## Xenopus tropicalis gapdh – Glyceraldehyde-3-phosphate dehydrogenase

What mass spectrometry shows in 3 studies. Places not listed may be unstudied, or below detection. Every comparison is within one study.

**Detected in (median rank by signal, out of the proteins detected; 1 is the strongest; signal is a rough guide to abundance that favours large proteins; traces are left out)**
* embryo | no. 5 of 1900 (1 study)
* toe tip | no. 23 of 2300 (1 study)
* toe tip with claw | no. 30 of 2100 (1 study)
* back skin | no. 45 of 2100 (1 study)

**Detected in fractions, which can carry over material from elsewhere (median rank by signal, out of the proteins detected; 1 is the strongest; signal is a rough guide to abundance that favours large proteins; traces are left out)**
* skin, stratum corneum | no. 80 of 1200 (1 study)